**UBE2V2 – Ubiquitin conjugating enzyme E2 V2 in Sus scrofa**

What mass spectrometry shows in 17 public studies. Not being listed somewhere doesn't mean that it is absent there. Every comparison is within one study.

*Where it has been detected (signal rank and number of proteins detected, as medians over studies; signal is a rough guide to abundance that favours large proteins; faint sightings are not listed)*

longissimus dorsi muscle; rank 380 of 5100 (1 study)
lung; rank 580 of 6100 (1 study)
fermented sausage (Sus scrofa with Lactococcus lactis); rank 350 of 1900 (1 study)
endometrium; rank 790 of 5100 (1 study)
heart left ventricle; rank 690 of 3500 (1 study)
pancreas; rank 970 of 6500 (2 studies, 410 to 1500)
pituitary gland; rank 1000 of 6400 (1 study)
proximal colon; rank 880 of 3500 (1 study)
lung; rank 800 of 2800 (2 studies, 83 to 1500)
skeletal muscle; rank 450 of 780 (1 study)
cerebral cortex; rank 1600 of 4600 (1 study)
liver; rank 1700 of 5600 (1 study)
skeletal muscle; rank 1300 of 3000 (1 study)
distal colon; rank 1500 of 3200 (1 study)
jejunum; rank 1600 of 3500 (1 study)
stomach pylorus; rank 1600 of 3000 (1 study)
caudate nucleus; rank 2200 of 5100 (1 study)
pancreatic ductal organoids; rank 2900 of 8300 (1 study)
left ventricle; rank 2900 of 5000 (1 study)
right atrium; rank 3100 of 5200 (1 study)
right ventricle; rank 3100 of 5000 (1 study)
left atrium; rank 3300 of 5200 (1 study)

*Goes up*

6 months vs 0 months old, large-body Lijiang pigs [longissimus dorsi muscle of large-body Lijiang pigs]: 1.8× (n=3)
6 months vs 0 months old, small-body Lijiang pigs [longissimus dorsi muscle of small-body Lijiang pigs]: 2.3× (n=3)